Compounds identified in an ethanol extract of peanut (Arachis hypogaea) seeds

Whole peanuts were extracted with ethanol and analysed by reversed-phase liquid chromatography with tandem mass spectrometry in positive ion mode, as part of a survey of grains and nuts. Compounds were named by matching fragment spectra to reference libraries.

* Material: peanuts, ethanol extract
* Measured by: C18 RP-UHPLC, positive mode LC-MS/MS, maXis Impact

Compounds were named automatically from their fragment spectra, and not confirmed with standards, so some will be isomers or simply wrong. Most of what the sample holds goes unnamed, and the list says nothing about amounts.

Glu-Tyr; N-Acetylphenylalanine; Phenylacetylaspartic acid; Phenylalanine; Tryptophan.

Most identified compounds are phenylalanine or its derivatives, including N-acetylphenylalanine and phenylacetylaspartic acid, an aspartate conjugate of the plant auxin phenylacetic acid. The dipeptide Glu-Tyr likely arises from breakdown of seed storage proteins.